## Fsd1 – Fibronectin type III and SPRY domain-containing protein 1, Rattus norvegicus

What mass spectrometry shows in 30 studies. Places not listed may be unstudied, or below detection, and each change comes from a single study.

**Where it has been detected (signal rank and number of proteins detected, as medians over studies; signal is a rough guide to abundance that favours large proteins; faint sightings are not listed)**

- spinal cord [rank 1100 of 6700 (2 studies, 760 to 1500)]
- cortical neurons [rank 1000 of 3300 (2 studies, 870 to 1100)]
- cerebellar white matter [rank 1300 of 4900 (1 study)]
- neurointermediate lobe of pituitary [rank 1600 of 7400 (2 studies, 1400 to 1900)]
- nucleus accumbens [rank 1700 of 5900 (2 studies, 1400 to 2100)]
- brain [rank 1400 of 3600 (4 studies, 590 to 1900)]
- trigeminal ganglion [rank 1700 of 4800 (1 study)]
- neocortex [rank 1500 of 3300 (1 study)]
- oligodendrocyte precursor cells [rank 1500 of 3400 (1 study)]
- cerebellum molecular layer [rank 2000 of 5100 (1 study)]
- medial amygdala [rank 1900 of 4500 (1 study)]
- hippocampus [rank 2000 of 4600 (8 studies, middle half 1800 to 2200)]
- frontal cortex [rank 2300 of 5800 (2 studies, 1400 to 3200)]
- medial prefrontal cortex [rank 2400 of 4500 (1 study)]
- cultured neuronal cells [rank 3700 of 6300 (1 study)]
- heart primordium [rank 4500 of 7200 (1 study)]
- INS-1E cells [rank 5700 of 10000 (1 study)]

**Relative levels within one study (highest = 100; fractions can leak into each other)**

- fractions of INS-1E cells: cytoplasm 100, whole 29, membranes 4

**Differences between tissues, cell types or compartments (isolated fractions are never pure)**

- Rattus norvegicus brain | synaptic vesicle fraction vs synaptosome fraction | 2.4x lower (n=3)
- Rattus norvegicus INS-1E cells | cytoplasm vs total lysate | 2.4x higher (n=3)
- Rattus norvegicus INS-1E cells | membrane fraction vs total lysate | 7.5x lower (n=3)

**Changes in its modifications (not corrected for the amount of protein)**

- S313 and/or S317 phosphorylation (B1H2A2): differentiated rat L6 myotubes | aripiprazole vs untreated | 3.1x lower (n=4)